Histone H3 (his-40) in Caenorhabditis elegans

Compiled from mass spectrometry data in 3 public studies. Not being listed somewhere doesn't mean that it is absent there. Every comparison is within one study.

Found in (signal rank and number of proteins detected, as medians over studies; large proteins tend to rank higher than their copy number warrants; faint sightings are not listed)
- gonad; rank 87 of 2500 (1 study)
- intestine; rank 680 of 2100 (1 study)
- dauer larva; rank 1400 of 3100 (1 study)

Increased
- adult day 12 vs adult day 2, both control RNAi, in whole adult Caenorhabditis elegans worms fed E. coli HT115: 2.1× (n=5)

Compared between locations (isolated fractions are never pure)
- gonad vs intestine, single-worm tissue, in Caenorhabditis elegans: 12× higher (n=6)
- gonad vs intestine, tissue pooled from five worms, in Caenorhabditis elegans: 2.9× higher (n=4)
- gonad vs intestine, in Caenorhabditis elegans: 5.7× higher (n=3)